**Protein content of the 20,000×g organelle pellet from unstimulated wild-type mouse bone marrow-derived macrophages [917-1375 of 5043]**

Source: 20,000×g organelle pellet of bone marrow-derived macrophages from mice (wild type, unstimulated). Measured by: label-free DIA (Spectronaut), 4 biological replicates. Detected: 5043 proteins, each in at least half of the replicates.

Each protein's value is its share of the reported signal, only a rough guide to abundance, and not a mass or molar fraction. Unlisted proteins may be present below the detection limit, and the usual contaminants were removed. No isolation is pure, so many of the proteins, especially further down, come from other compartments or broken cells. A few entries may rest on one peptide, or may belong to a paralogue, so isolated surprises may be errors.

gene,accession,name,amount (ppm)
Eif3c,Q8R1B4,Eukaryotic translation initiation factor 3 subunit C,170
C1qc,Q02105,Complement C1q subcomponent subunit C,170
Pdxdc1,Q99K01,Pyridoxal-dependent decarboxylase domain-containing protein 1,170
Ptbp3,Q8BHD7,Polypyrimidine tract-binding protein 3,170
Atp5po,Q9DB20,"ATP synthase peripheral stalk subunit OSCP, mitochondrial",170
Dennd10,Q9D8N2,DENN domain-containing protein 10,170
Mical1,Q8VDP3,[F-actin]-monooxygenase MICAL1,170
Gcc1,Q9D4H2,GRIP and coiled-coil domain-containing protein 1,170
Eif3f,Q9DCH4,Eukaryotic translation initiation factor 3 subunit F,170
Clec12a,Q504P2,C-type lectin domain family 12 member A,170
Epb41,P48193,Protein 4.1,170
Exoc2,Q9D4H1,Exocyst complex component 2,170
Ipo7,Q9EPL8,Importin-7,170
Ube2q1,Q7TSS2,Ubiquitin-conjugating enzyme E2 Q1,170
Sh3gl1,Q62419,Endophilin-A2,170
G3bp2,P97379,Ras GTPase-activating protein-binding protein 2,170
Tjp2,Q9Z0U1,Tight junction protein 2,170
Vac14,Q80WQ2,Protein VAC14 homolog,170
Ptprj,Q64455,Receptor-type tyrosine-protein phosphatase eta,170
Cybb,Q61093,NADPH oxidase 2,170
Eif3b,Q8JZQ9,Eukaryotic translation initiation factor 3 subunit B,170
Arhgap17,Q3UIA2,Rho GTPase-activating protein 17,170
Gmfg,Q9ERL7,Glia maturation factor gamma,170
Gfpt1,P47856,Glutamine--fructose-6-phosphate aminotransferase [isomerizing] 1,170
Tufm,Q8BFR5,"Elongation factor Tu, mitochondrial",170
Entpd1,P55772,Ectonucleoside triphosphate diphosphohydrolase 1,170
Ldlrap1,Q8C142,Low density lipoprotein receptor adapter protein 1,170
Gstm1,P10649,Glutathione S-transferase Mu 1,170
Dhx58,Q99J87,ATP-dependent RNA helicase DHX58,170
F11r,O88792,Junctional adhesion molecule A,170
Eif3h,Q91WK2,Eukaryotic translation initiation factor 3 subunit H,170
Slc44a2,Q8BY89,Choline transporter-like protein 2,170
Acot7,Q91V12,Cytosolic acyl coenzyme A thioester hydrolase,170
Smpdl3b,P58242,Acid sphingomyelinase-like phosphodiesterase 3b,170
Pbdc1,Q9D0B6,Protein PBDC1,170
Psmc6,P62334,26S proteasome regulatory subunit 10B,170
Atic,Q9CWJ9,Bifunctional purine biosynthesis protein ATIC,170
Fth1,P09528,Ferritin heavy chain,170
B4galnt1,Q09200,"Beta-1,4 N-acetylgalactosaminyltransferase 1",170
Txnl1,Q8CDN6,Thioredoxin-like protein 1,170
Psmb8,P28063,Proteasome subunit beta type-8,170
Atp6v1f,Q9D1K2,V-type proton ATPase subunit F,160
Atp6v0a1,Q9Z1G4,V-type proton ATPase 116 kDa subunit a 1,160
Eif3g,Q9Z1D1,Eukaryotic translation initiation factor 3 subunit G,160
Nfam1,Q8R4V1,NFAT activation molecule 1,160
Dbi,P31786,Acyl-CoA-binding protein,160
Acly,Q91V92,ATP-citrate synthase,160
Apex1,P28352,DNA repair nuclease/redox regulator APEX1,160
Idh1,O88844,Isocitrate dehydrogenase [NADP] cytoplasmic,160
Abraxas2,Q3TCJ1,BRISC complex subunit Abraxas 2,160
Rpl36a,P83882,Large ribosomal subunit protein eL42,160
Ppp6r1,Q7TSI3,Serine/threonine-protein phosphatase 6 regulatory subunit 1,160
Ap2a1,P17426,AP-2 complex subunit alpha-1,160
Hspa4,Q61316,Heat shock 70 kDa protein 4,160
Hprt1,P00493,Hypoxanthine-guanine phosphoribosyltransferase,160
Idh3a,Q9D6R2,"Isocitrate dehydrogenase [NAD] subunit alpha, mitochondrial",160
Lypla2,Q9WTL7,Acyl-protein thioesterase 2,160
Napg,Q9CWZ7,Gamma-soluble NSF attachment protein,160
Scamp4,Q9JKV5,Secretory carrier-associated membrane protein 4,160
Pi4ka,E9Q3L2,Phosphatidylinositol 4-kinase alpha,160
Sumo3,Q9Z172,Small ubiquitin-related modifier 3,160
Lima1,Q9ERG0,LIM domain and actin-binding protein 1,160
Arl8a,Q8VEH3,ADP-ribosylation factor-like protein 8A,160
Pacc1,Q9D771,Proton-activated chloride channel,160
Sypl1,O09117,Synaptophysin-like protein 1,160
Mcm2,P97310,DNA replication licensing factor MCM2,160
Ube2s,Q921J4,Ubiquitin-conjugating enzyme E2 S,160
Snrpd3,P62320,Small nuclear ribonucleoprotein Sm D3,160
Aip,O08915,AH receptor-interacting protein,160
Camk2d,Q6PHZ2,Calcium/calmodulin-dependent protein kinase type II subunit delta,160
Eif3k,Q9DBZ5,Eukaryotic translation initiation factor 3 subunit K,160
Mcm7,Q61881,DNA replication licensing factor MCM7,160
Lcp2,Q60787,Lymphocyte cytosolic protein 2,160
Pald1,P70261,Paladin,160
Syngr2,O55101,Synaptogyrin-2,160
Usp15,Q8R5H1,Ubiquitin carboxyl-terminal hydrolase 15,160
Anp32a,O35381,Acidic leucine-rich nuclear phosphoprotein 32 family member A,160
Plin3,Q9DBG5,Perilipin-3,160
Ckap4,Q8BMK4,Cytoskeleton-associated protein 4,160
Arl11,Q6P3A9,ADP-ribosylation factor-like protein 11,160
Glrx,Q9QUH0,Glutaredoxin-1,160
Ddx39a,Q8VDW0,ATP-dependent RNA helicase DDX39A,160
Fkbp2,P45878,Peptidyl-prolyl cis-trans isomerase FKBP2,160
Dnajb11,Q99KV1,DnaJ homolog subfamily B member 11,160
Btk,P35991,Tyrosine-protein kinase BTK,160
Ube2z,Q3UE37,Ubiquitin-conjugating enzyme E2 Z,160
Ppp2r2a,Q6P1F6,Serine/threonine-protein phosphatase 2A 55 kDa regulatory subunit B alpha isoform,160
Nrp1,P97333,Neuropilin-1,160
Fkbp3,Q62446,Peptidyl-prolyl cis-trans isomerase FKBP3,160
Tradd,Q3U0V2,Tumor necrosis factor receptor type 1-associated DEATH domain protein,160
Dok3,Q9QZK7,Docking protein 3,160
Map1s,Q8C052,Microtubule-associated protein 1S,160
Il16,O54824,Pro-interleukin-16,160
Cmpk1,Q9DBP5,UMP-CMP kinase,160
Rbm14,Q8C2Q3,RNA-binding protein 14,160
Syk,P48025,Tyrosine-protein kinase SYK,160
Caprin1,Q60865,Caprin-1,160
Asah1,Q9WV54,Acid ceramidase,150
Selplg,Q62170,P-selectin glycoprotein ligand 1,150
Chmp2a,Q9DB34,Charged multivesicular body protein 2a,150
Ric8a,Q3TIR3,Chaperone Ric-8A,150
Gipc1,Q9Z0G0,PDZ domain-containing protein GIPC1,150
Shmt2,Q9CZN7,"Serine hydroxymethyltransferase, mitochondrial",150
Uchl5,Q9WUP7,Ubiquitin carboxyl-terminal hydrolase isozyme L5,150
Acaa1a,Q921H8,"3-ketoacyl-CoA thiolase A, peroxisomal",150
Ckap5,A2AGT5,Cytoskeleton-associated protein 5,150
Spcs2,Q9CYN2,Signal peptidase complex subunit 2,150
Fen1,P39749,Flap endonuclease 1,150
Cep55,Q8BT07,Centrosomal protein of 55 kDa,150
Ube2d2,P62838,Ubiquitin-conjugating enzyme E2 D2,150
Hyou1,Q9JKR6,Hypoxia up-regulated protein 1,150
Fcho2,Q3UQN2,F-BAR domain only protein 2,150
Ptk2,P34152,Focal adhesion kinase 1,150
Atp2a2,O55143,Sarcoplasmic/endoplasmic reticulum calcium ATPase 2,150
Tmem109,Q3UBX0,Voltage-gated monoatomic cation channel TMEM109,150
Lrrfip1,Q3UZ39,Leucine-rich repeat flightless-interacting protein 1,150
Tnf,P06804,Tumor necrosis factor,150
Eif2s3x,Q9Z0N1,"Eukaryotic translation initiation factor 2 subunit 3, X-linked",150
Psmc4,P54775,26S proteasome regulatory subunit 6B,150
Dhx15,O35286,ATP-dependent RNA helicase DHX15,150
Gmip,Q6PGG2,GEM-interacting protein,150
Acod1,P54987,Cis-aconitate decarboxylase,150
Adrm1,Q9JKV1,Proteasomal ubiquitin receptor ADRM1,150
Rars1,Q9D0I9,"Arginine--tRNA ligase, cytoplasmic",150
Rab5b,P61021,Ras-related protein Rab-5B,150
Rab27a,Q9ERI2,Ras-related protein Rab-27A,150
Rab31,Q921E2,Ras-related protein Rab-31,150
Iqsec2,Q5DU25,IQ motif and SEC7 domain-containing protein 2,150
Lilrb4b,Q61450,Leukocyte immunoglobulin-like receptor subfamily B member 4B,150
Snx18,Q91ZR2,Sorting nexin-18,150
Jak1,P52332,Tyrosine-protein kinase JAK1,150
Pip4k2a,O70172,Phosphatidylinositol 5-phosphate 4-kinase type-2 alpha,150
Agps,Q8C0I1,"Alkyldihydroxyacetonephosphate synthase, peroxisomal",150
Tmx2,Q9D710,Thioredoxin-related transmembrane protein 2,150
Csf1r,P09581,Macrophage colony-stimulating factor 1 receptor,150
Ms4a6c,Q99N08,Membrane-spanning 4-domains subfamily A member 6C,150
Ubr4,A2AN08,E3 ubiquitin-protein ligase UBR4,150
Abi3,Q8BYZ1,ABI gene family member 3,150
Psme1,P97371,Proteasome activator complex subunit 1,150
Rap1gds1,E9Q912,Rap1 GTPase-GDP dissociation stimulator 1,150
Icoslg,Q9JHJ8,ICOS ligand,150
Ly9,Q01965,T-lymphocyte surface antigen Ly-9,150
Mcm3,P25206,DNA replication licensing factor MCM3,150
Vamp8,O70404,Vesicle-associated membrane protein 8,150
Cnp,P16330,"2',3'-cyclic-nucleotide 3'-phosphodiesterase",150
Ubap2l,Q80X50,Ubiquitin-associated protein 2-like,150
Arhgap25,Q8BYW1,Rho GTPase-activating protein 25,150
Chmp4b,Q9D8B3,Charged multivesicular body protein 4b,150
Abcf1,Q6P542,ATP-binding cassette sub-family F member 1,150
Nbeal2,Q6ZQA0,Neurobeachin-like protein 2,150
Rps6ka3,P18654,Ribosomal protein S6 kinase alpha-3,150
Npc1,O35604,NPC intracellular cholesterol transporter 1,150
Flot2,Q60634,Flotillin-2,140
Lin7c,O88952,Protein lin-7 homolog C,140
Farsb,Q9WUA2,Phenylalanine--tRNA ligase beta subunit,140
Sar1b,Q9CQC9,Small COPII coat GTPase SAR1B,140
Siglec1,Q62230,Sialoadhesin,140
Ybx3,Q9JKB3,Y-box-binding protein 3,140
Psmd6,Q99JI4,26S proteasome non-ATPase regulatory subunit 6,140
Hsd17b11,Q9EQ06,Estradiol 17-beta-dehydrogenase 11,140
Ctsc,P97821,Dipeptidyl peptidase 1,140
Dctn3,Q9Z0Y1,Dynactin subunit 3,140
Eif5b,Q05D44,Eukaryotic translation initiation factor 5B,140
Dynlt1,P51807,Dynein light chain Tctex-type 1,140
Slc5a4a,Q9ET37,Solute carrier family 5 member 4A,140
Trmt2a,Q8BNV1,tRNA (uracil-5-)-methyltransferase homolog A,140
Eif4a3,Q91VC3,Eukaryotic initiation factor 4A-III,140
Add1,Q9QYC0,Alpha-adducin,140
Uggt1,Q6P5E4,UDP-glucose:glycoprotein glucosyltransferase 1,140
Rtn3,Q9ES97,Reticulon-3,140
Eif4e,P63073,Eukaryotic translation initiation factor 4E,140
Tmod3,Q9JHJ0,Tropomodulin-3,140
Cacybp,Q9CXW3,Calcyclin-binding protein,140
Vamp2,P63044,Vesicle-associated membrane protein 2,140
Psmd1,Q3TXS7,26S proteasome non-ATPase regulatory subunit 1,140
Git2,Q9JLQ2,ARF GTPase-activating protein GIT2,140
Vapa,Q9WV55,Vesicle-associated membrane protein-associated protein A,140
Pnp,P23492,Purine nucleoside phosphorylase,140
Psme2,P97372,Proteasome activator complex subunit 2,140
Larp1,Q6ZQ58,La-related protein 1,140
Uso1,Q9Z1Z0,General vesicular transport factor p115,140
Cadm1,Q8R5M8,Cell adhesion molecule 1,140
Prkar1a,Q9DBC7,cAMP-dependent protein kinase type I-alpha regulatory subunit,140
Stab1,Q8R4Y4,Stabilin-1,140
Ercc6l,Q8BHK9,DNA excision repair protein ERCC-6-like,140
Rbbp7,Q60973,Histone-binding protein RBBP7,140
Prdx3,P20108,"Thioredoxin-dependent peroxide reductase, mitochondrial",140
Dpp9,Q8BVG4,Dipeptidyl peptidase 9,140
Lars1,Q8BMJ2,"Leucine--tRNA ligase, cytoplasmic",140
Elob,P62869,Elongin-B,140
Coro2a,Q8C0P5,Coronin-2A,140
Cluh,Q5SW19,Clustered mitochondria protein homolog,140
Dusp3,Q9D7X3,Dual specificity protein phosphatase 3,140
Fgd3,O88842,"FYVE, RhoGEF and PH domain-containing protein 3",140
Cd93,O89103,Complement component C1q receptor,140
Ubr5,Q80TP3,E3 ubiquitin-protein ligase UBR5,140
Ptpre,P49446,Receptor-type tyrosine-protein phosphatase epsilon,140
Exoc7,O35250,Exocyst complex component 7,140
Lrch4,Q921G6,Leucine-rich repeat and calponin homology domain-containing protein 4,140
Eif1ax,Q8BMJ3,"Eukaryotic translation initiation factor 1A, X-chromosomal",140
Litaf,Q9JLJ0,Lipopolysaccharide-induced tumor necrosis factor-alpha factor homolog,140
Rbbp4,Q60972,Histone-binding protein RBBP4,140
Copz1,P61924,Coatomer subunit zeta-1,140
Fchsd2,Q3USJ8,F-BAR and double SH3 domains protein 2,140
Slk,O54988,STE20-like serine/threonine-protein kinase,140
Gcn1,E9PVA8,Stalled ribosome sensor GCN1,140
Spc24,Q9D083,Kinetochore protein Spc24,140
Snx6,Q6P8X1,Sorting nexin-6,140
Atp6ap1,Q9R1Q9,V-type proton ATPase subunit S1,140
Sec11a,Q9R0P6,Signal peptidase complex catalytic subunit SEC11A,140
Gapvd1,Q6PAR5,GTPase-activating protein and VPS9 domain-containing protein 1,140
Fes,P16879,Tyrosine-protein kinase Fes/Fps,140
Lypla1,P97823,Acyl-protein thioesterase 1,140
Rps17,P63276,Small ribosomal subunit protein eS17,140
Dok2,O70469,Docking protein 2,140
Hadhb,Q99JY0,"Trifunctional enzyme subunit beta, mitochondrial",140
Slc7a5,Q9Z127,Large neutral amino acids transporter small subunit 1,140
Ripk1,Q60855,Receptor-interacting serine/threonine-protein kinase 1,130
Cops3,O88543,COP9 signalosome complex subunit 3,130
Mtdh,Q80WJ7,Protein LYRIC,130
Psmd3,P14685,26S proteasome non-ATPase regulatory subunit 3,130
Abhd12,Q99LR1,Lysophosphatidylserine lipase ABHD12,130
Elp1,Q7TT37,Elongator complex protein 1,130
Pin4,Q9CWW6,Peptidyl-prolyl cis-trans isomerase NIMA-interacting 4,130
Xpo1,Q6P5F9,Exportin-1,130
Nampt,Q99KQ4,Nicotinamide phosphoribosyltransferase,130
Ddx5,Q61656,Probable ATP-dependent RNA helicase DDX5,130
Trappc3,O55013,Trafficking protein particle complex subunit 3,130
Impdh1,P50096,Inosine-5'-monophosphate dehydrogenase 1,130
Kif11,Q6P9P6,Kinesin-like protein KIF11,130
Tfrc,Q62351,Transferrin receptor protein 1,130
Camk1,Q91YS8,Calcium/calmodulin-dependent protein kinase type 1,130
Asns,Q61024,Asparagine synthetase [glutamine-hydrolyzing],130
Actr1b,Q8R5C5,Beta-centractin,130
Mcm6,P97311,DNA replication licensing factor MCM6,130
Exoc3,Q6KAR6,Exocyst complex component 3,130
Hnrnpc,Q9Z204,Heterogeneous nuclear ribonucleoproteins C1/C2,130
Irgm1,Q60766,Immunity-related GTPase family M protein 1,130
Pygl,Q9ET01,"Glycogen phosphorylase, liver form",130
Cops4,O88544,COP9 signalosome complex subunit 4,130
Cdc37,Q61081,Hsp90 co-chaperone Cdc37,130
Atg7,Q9D906,Ubiquitin-like modifier-activating enzyme ATG7,130
Ap3s1,Q9DCR2,AP-3 complex subunit sigma-1,130
Ddb1,Q3U1J4,DNA damage-binding protein 1,130
Myo5a,Q99104,Unconventional myosin-Va,130
Nedd8,P29595,Ubiquitin-like protein NEDD8,130
Tmx3,Q8BXZ1,Protein disulfide-isomerase TMX3,130
Slc4a7,Q8BTY2,Sodium bicarbonate cotransporter 3,130
Adam9,Q61072,Disintegrin and metalloproteinase domain-containing protein 9,130
Trim28,Q62318,Transcription intermediary factor 1-beta,130
Tpm1,P58771,Tropomyosin alpha-1 chain,130
Mat2a,Q3THS6,S-adenosylmethionine synthase isoform type-2,130
Acadl,P51174,"Long-chain specific acyl-CoA dehydrogenase, mitochondrial",130
Ltv1,Q6NSQ7,Protein LTV1 homolog,130
H2az1/H2az2,P0C0S6,Histone H2A.Z,130
Ganab,Q8BHN3,Neutral alpha-glucosidase AB,130
Eloc,P83940,Elongin-C,130
Grk2,Q99MK8,Beta-adrenergic receptor kinase 1,130
Mcts1,Q9DB27,Malignant T-cell-amplified sequence 1,130
Arf5,P84084,ADP-ribosylation factor 5,130
Lrpap1,P55302,Alpha-2-macroglobulin receptor-associated protein,130
Plekho1,Q9JIY0,Pleckstrin homology domain-containing family O member 1,130
Strap,Q9Z1Z2,Serine-threonine kinase receptor-associated protein,130
Eps15l1,Q60902,Epidermal growth factor receptor substrate 15-like 1,130
Abcc3,B2RX12,ATP-binding cassette sub-family C member 3,130
Ly86,O88188,Lymphocyte antigen 86,130
Lgals9,O08573,Galectin-9,130
Ruvbl1,P60122,RuvB-like 1,130
Epha2,Q03145,Ephrin type-A receptor 2,130
Ppp4r1,Q8K2V1,Serine/threonine-protein phosphatase 4 regulatory subunit 1,130
Vars1,Q9Z1Q9,Valine--tRNA ligase,130
Sdha,Q8K2B3,"Succinate dehydrogenase [ubiquinone] flavoprotein subunit, mitochondrial",130
Nek7,Q9ES74,Serine/threonine-protein kinase Nek7,130
Ugp2,Q91ZJ5,UTP--glucose-1-phosphate uridylyltransferase,130
Tmpo,Q61029,"Lamina-associated polypeptide 2, isoforms beta/delta/epsilon/gamma",130
Cyria,Q8BHZ0,CYFIP-related Rac1 interactor A,130
Ssb,P32067,Lupus La protein homolog,130
Psmb10,O35955,Proteasome subunit beta type-10,130
Slc25a11,Q9CR62,Mitochondrial 2-oxoglutarate/malate carrier protein,130
Srsf3,P84104,Serine/arginine-rich splicing factor 3,120
Pkn1,P70268,Serine/threonine-protein kinase N1,120
Rnpep,Q8VCT3,Aminopeptidase B,120
Tgm2,P21981,Protein-glutamine gamma-glutamyltransferase 2,120
Unc93b1,Q8VCW4,Protein unc-93 homolog B1,120
Ipo4,Q8VI75,Importin-4,120
Aak1,Q3UHJ0,AP2-associated protein kinase 1,120
Sirt2,Q8VDQ8,NAD-dependent protein deacetylase sirtuin-2,120
Ctps1,P70698,CTP synthase 1,120
Sipa1,P46062,Signal-induced proliferation-associated protein 1,120
Rbx1,P62878,E3 ubiquitin-protein ligase RBX1,120
Stap1,Q9JM90,Signal-transducing adaptor protein 1,120
Tmed9,Q99KF1,Transmembrane emp24 domain-containing protein 9,120
Npm1,Q61937,Nucleophosmin,120
Commd2,Q8BXC6,COMM domain-containing protein 2,120
Tsn,Q62348,Translin,120
Park7,Q99LX0,Parkinson disease protein 7 homolog,120
Ide,Q9JHR7,Insulin-degrading enzyme,120
Psmb7,P70195,Proteasome subunit beta type-7,120
Plcb3,P51432,"1-phosphatidylinositol 4,5-bisphosphate phosphodiesterase beta-3",120
Rpl22l1,Q9D7S7,Ribosomal protein eL22-like 1,120
Mars1,Q68FL6,"Methionine--tRNA ligase, cytoplasmic",120
Slco4a1,Q8K078,Solute carrier organic anion transporter family member 4A1,120
Rgs19,Q9CX84,Regulator of G-protein signaling 19,120
Hnrnpm,Q9D0E1,Heterogeneous nuclear ribonucleoprotein M,120
Slc12a7,Q9WVL3,Solute carrier family 12 member 7,120
Cd244,Q07763,Natural killer cell receptor 2B4,120
Erh,P84089,Enhancer of rudimentary homolog,120
Rassf2,Q8BMS9,Ras association domain-containing protein 2,120
Api5,O35841,Apoptosis inhibitor 5,120
Stx3,Q64704,Syntaxin-3,120
Slc1a5,P51912,Neutral amino acid transporter B(0),120
Ppp1cb,P62141,Serine/threonine-protein phosphatase PP1-beta catalytic subunit,120
Tom1,O88746,Target of Myb1 membrane trafficking protein,120
Vps4a,Q8VEJ9,Vacuolar protein sorting-associated protein 4A,120
Gopc,Q8BH60,Golgi-associated PDZ and coiled-coil motif-containing protein,120
Etfb,Q9DCW4,Electron transfer flavoprotein subunit beta,120
Rock2,P70336,Rho-associated protein kinase 2,120
Aldh9a1,Q9JLJ2,4-trimethylaminobutyraldehyde dehydrogenase,120
Plaur,P35456,Urokinase plasminogen activator surface receptor,120
FAM120A,Q6A0A9,Constitutive coactivator of PPAR-gamma-like protein 1,120
Hnrnpa1,P49312,Heterogeneous nuclear ribonucleoprotein A1,120
Sod2,P09671,"Superoxide dismutase [Mn], mitochondrial",120
Psmd8,Q9CX56,26S proteasome non-ATPase regulatory subunit 8,120
Lxn,P70202,Latexin,120
Stk38,Q91VJ4,Serine/threonine-protein kinase 38,120
Spta1,P08032,"Spectrin alpha chain, erythrocytic 1",120
Slc12a6,Q924N4,Solute carrier family 12 member 6,120
Arhgef7,Q9ES28,Rho guanine nucleotide exchange factor 7,120
Ptbp1,P17225,Polypyrimidine tract-binding protein 1,120
Lonp1,Q8CGK3,"Lon protease homolog, mitochondrial",120
Sdc4,O35988,Syndecan-4,120
Slc29a1,Q9JIM1,Equilibrative nucleoside transporter 1,120
Rab3il1,Q8VDV3,Guanine nucleotide exchange factor for Rab-3A,120
Trim25,Q61510,E3 ubiquitin/ISG15 ligase TRIM25,120
Gmps,Q3THK7,GMP synthase [glutamine-hydrolyzing],120
Dnajc3,Q91YW3,DnaJ homolog subfamily C member 3,120
Atox1,O08997,Copper transport protein ATOX1,120
Plxna1,P70206,Plexin-A1,120
Rhbdf2,Q80WQ6,Inactive rhomboid protein 2,120
Arap1,Q4LDD4,"Arf-GAP with Rho-GAP domain, ANK repeat and PH domain-containing protein 1",120
Cpne2,P59108,Copine-2,120
Ephx1,Q9D379,Epoxide hydrolase 1,120
Dnajc7,Q9QYI3,DnaJ homolog subfamily C member 7,120
Yme1l1,O88967,ATP-dependent zinc metalloprotease YME1L1,120
Psma2,P49722,Proteasome subunit alpha type-2,120
Pdcd6,P12815,Programmed cell death protein 6,120
Sbds,P70122,Ribosome maturation protein SBDS,120
Frmd8,Q3UFK8,FERM domain-containing protein 8,120
Wdr91,Q7TMQ7,WD repeat-containing protein 91,120
Fgr,P14234,Tyrosine-protein kinase Fgr,120
Slc23a2,Q9EPR4,Solute carrier family 23 member 2,120
Nup155,Q99P88,Nuclear pore complex protein Nup155,120
Atp6v0c,P63082,V-type proton ATPase 16 kDa proteolipid subunit c,120
Lpl,P11152,Lipoprotein lipase,120
Nsfl1c,Q9CZ44,NSFL1 cofactor p47,120
Kras,P32883,GTPase KRas,120
Naa50,Q6PGB6,N-alpha-acetyltransferase 50,110
Pon3,Q62087,Serum paraoxonase/lactonase 3,110
Ttc27,Q8CD92,Tetratricopeptide repeat protein 27,110
Arfip1,G5E8V9,Arfaptin-1,110
Inf2,Q0GNC1,Inverted formin-2,110
Rab6a,P35279,Ras-related protein Rab-6A,110
Shtn1,Q8K2Q9,Shootin-1,110
Man1b1,A2AJ15,"Endoplasmic reticulum mannosyl-oligosaccharide 1,2-alpha-mannosidase",110
Rufy1,Q8BIJ7,RUN and FYVE domain-containing protein 1,110
Plch1,Q4KWH5,"1-phosphatidylinositol 4,5-bisphosphate phosphodiesterase eta-1",110
Clic6,Q8BHB9,Chloride intracellular channel protein 6,110
Igsf6,P0C6B7,Immunoglobulin superfamily member 6,110
Vps16,Q920Q4,Vacuolar protein sorting-associated protein 16 homolog,110
Mms19,Q9D071,MMS19 nucleotide excision repair protein homolog,110
Fkbp4,P30416,Peptidyl-prolyl cis-trans isomerase FKBP4,110
Atp5if1,O35143,"ATPase inhibitor, mitochondrial",110
Ap1s1,P61967,AP-1 complex subunit sigma-1A,110
Btf3,Q64152,Transcription factor BTF3,110
Myo1d,Q5SYD0,Unconventional myosin-Id,110
Csf2ra,Q00941,Granulocyte-macrophage colony-stimulating factor receptor subunit alpha,110
Smc2,Q8CG48,Structural maintenance of chromosomes protein 2,110
Ipo9,Q91YE6,Importin-9,110
Srsf4,Q8VE97,Serine/arginine-rich splicing factor 4,110
Micall2,Q3TN34,MICAL-like protein 2,110
Prkaa1,Q5EG47,5'-AMP-activated protein kinase catalytic subunit alpha-1,110
Hspbp1,Q99P31,Hsp70-binding protein 1,110
Mast3,Q3U214,Microtubule-associated serine/threonine-protein kinase 3,110
Exoc5,Q3TPX4,Exocyst complex component 5,110
Sgta,Q8BJU0,Small glutamine-rich tetratricopeptide repeat-containing protein alpha,110
Dnmt1,P13864,DNA (cytosine-5)-methyltransferase 1,110
Snx4,Q91YJ2,Sorting nexin-4,110
Adam17,Q9Z0F8,Disintegrin and metalloproteinase domain-containing protein 17,110
Tmem30a,Q8VEK0,Cell cycle control protein 50A,110
Prmt1,Q9JIF0,Protein arginine N-methyltransferase 1,110
Plscr3,Q9JIZ9,Phospholipid scramblase 3,110
Armc6,Q8BNU0,Armadillo repeat-containing protein 6,110
Nme1,P15532,Nucleoside diphosphate kinase A,110
Psmc5,P62196,26S proteasome regulatory subunit 8,110
Cops6,O88545,COP9 signalosome complex subunit 6,110
Eif3d,O70194,Eukaryotic translation initiation factor 3 subunit D,110
Ttn,A2ASS6,Titin,110
Itsn2,Q9Z0R6,Intersectin-2,110
Ecpas,Q6PDI5,Proteasome adapter and scaffold protein ECM29,110
Syngr1,O55100,Synaptogyrin-1,110
Hm13,Q9D8V0,Signal peptide peptidase,110
Rhob,P62746,Rho-related GTP-binding protein RhoB,110
Ptgr1,Q91YR9,Prostaglandin reductase 1,110
Map2k3,O09110,Dual specificity mitogen-activated protein kinase kinase 3,110
Pdha1,P35486,"Pyruvate dehydrogenase E1 component subunit alpha, somatic form, mitochondrial",110
Nono,Q99K48,Non-POU domain-containing octamer-binding protein,110
Specc1,Q5SXY1,Cytospin-B,110
Faf1,P54731,FAS-associated factor 1,110
Adss2,P46664,Adenylosuccinate synthetase isozyme 2,110
Srxn1,Q9D975,Sulfiredoxin-1,110
Oat,P29758,"Ornithine aminotransferase, mitochondrial",110
Vps18,Q8R307,Vacuolar protein sorting-associated protein 18 homolog,110
Uqcrfs1,Q9CR68,"Cytochrome b-c1 complex subunit Rieske, mitochondrial",110
Macroh2a1,Q9QZQ8,Core histone macro-H2A.1,110
Sh3pxd2b,A2AAY5,SH3 and PX domain-containing protein 2B,110
Atp5mk,Q78IK2,"ATP synthase F(0) complex subunit k, mitochondrial",110
Ptpa,P58389,Serine/threonine-protein phosphatase 2A activator,110
Exoc6,Q8R313,Exocyst complex component 6,110
Tardbp,Q921F2,TAR DNA-binding protein 43,110
Bola2,Q8BGS2,BolA-like protein 2,110
Pdcl3,Q8BVF2,Phosducin-like protein 3,110
Rtcb,Q99LF4,RNA-splicing ligase RtcB homolog,110
Ufm1,P61961,Ubiquitin-fold modifier 1,110
Ogt,Q8CGY8,UDP-N-acetylglucosamine--peptide N-acetylglucosaminyltransferase 110 kDa subunit,110
Slc25a13,Q9QXX4,"Electrogenic aspartate/glutamate antiporter SLC25A13, mitochondrial",110
Card9,A2AIV8,Caspase recruitment domain-containing protein 9,110
Dlst,Q9D2G2,"Dihydrolipoyllysine-residue succinyltransferase component of 2-oxoglutarate dehydrogenase complex, mitochondrial",110
Ptpro,E9Q612,Receptor-type tyrosine-protein phosphatase O,110
Idh2,P54071,"Isocitrate dehydrogenase [NADP], mitochondrial",110
Ube2l3,P68037,Ubiquitin-conjugating enzyme E2 L3,110
Aldh16a1,Q571I9,Aldehyde dehydrogenase family 16 member A1,110
Bid,P70444,BH3-interacting domain death agonist,110
Wdr82,Q8BFQ4,WD repeat-containing protein 82,110
Racgap1,Q9WVM1,Rac GTPase-activating protein 1,110
Dctn4,Q8CBY8,Dynactin subunit 4,110
Abcd1,P48410,ATP-binding cassette sub-family D member 1,110
Fkbp5,Q64378,Peptidyl-prolyl cis-trans isomerase FKBP5,110
Slfn9,B1ARD6,Schlafen family member 9,110
Ldah,Q8BVA5,Lipid droplet-associated hydrolase,110
Rgs10,Q9CQE5,Regulator of G-protein signaling 10,110
Efr3a,Q8BG67,Protein EFR3 homolog A,110
Atxn2l,Q7TQH0,Ataxin-2-like protein,110
Ssr3,Q9DCF9,Translocon-associated protein subunit gamma,110
Rrm1,P07742,Ribonucleoside-diphosphate reductase large subunit,110
Gm2a,Q60648,Ganglioside GM2 activator,110
Actr10,Q9QZB7,Actin-related protein 10,110
Cops5,O35864,COP9 signalosome complex subunit 5,110
Lrch1,P62046,Leucine-rich repeat and calponin homology domain-containing protein 1,110
Ufd1,P70362,Ubiquitin recognition factor in ER-associated degradation protein 1,110
Septin6,Q9R1T4,Septin-6,100
Gabarapl2,P60521,Gamma-aminobutyric acid receptor-associated protein-like 2,100
Arhgap22,Q8BL80,Rho GTPase-activating protein 22,100
Txlna,Q6PAM1,Alpha-taxilin,100
Fh,P97807,"Fumarate hydratase, mitochondrial",100
Tgfbr1,Q64729,TGF-beta receptor type-1,100
Abcf2,Q99LE6,ATP-binding cassette sub-family F member 2,100
Cops8,Q8VBV7,COP9 signalosome complex subunit 8,100
Prdx4,O08807,Peroxiredoxin-4,100
Acot11,Q8VHQ9,Acyl-coenzyme A thioesterase 11,100